## Pseudomonas aeruginosa purE N5-carboxyaminoimidazole ribonucleotide mutase

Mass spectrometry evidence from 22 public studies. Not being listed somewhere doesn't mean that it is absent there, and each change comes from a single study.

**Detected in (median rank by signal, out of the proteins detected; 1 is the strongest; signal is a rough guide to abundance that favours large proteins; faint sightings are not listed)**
- pellicle biofilm | no. 87 of 1800 (1 study)
- cultured cells | no. 550 of 2700 (17 studies, middle half 300 to 720)
- intracellular in epithelial cells (Pseudomonas aeruginosa with Homo sapiens) | no. 850 of 4200 (1 study)
- cultured cells (Pseudomonas aeruginosa with Pseudomonas phage phiKZ) | no. 990 of 3000 (2 studies, 570 to 1400)

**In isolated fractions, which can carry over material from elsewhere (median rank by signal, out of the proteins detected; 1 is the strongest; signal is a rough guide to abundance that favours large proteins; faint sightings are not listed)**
- cultured cells, soluble fraction | no. 250 of 2200 (1 study)
- cultured cells, culture medium | no. 160 of 590 (1 study)
- cultured cells, extracellular vesicles | no. 290 of 1800 (1 study)
- cultured cells, membranes | no. 500 of 3600 (1 study)

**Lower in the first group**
- Pseudomonas aeruginosa clinical isolate LESB58 grown in cation-adjusted Mueller-Hinton broth; carbenicillin (4 h) vs untreated 4 h control: 1.7× (n=4)